Title: CHMP7 Charged multivesicular body protein 7 in Chlorocebus sabaeus [A0A0D9RUP0]

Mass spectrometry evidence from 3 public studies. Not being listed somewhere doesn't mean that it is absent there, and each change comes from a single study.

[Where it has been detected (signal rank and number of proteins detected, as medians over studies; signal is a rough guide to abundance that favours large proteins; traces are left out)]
Vero E6 cells	#1500 of 5100 (2 studies, 420 to 2500)
Vero E6 cells (Chlorocebus sabaeus with Severe acute respiratory syndrome coronavirus 2)	#1600 of 5200 (2 studies, 660 to 2500)
COS-7 cells	#4500 of 7900 (1 study)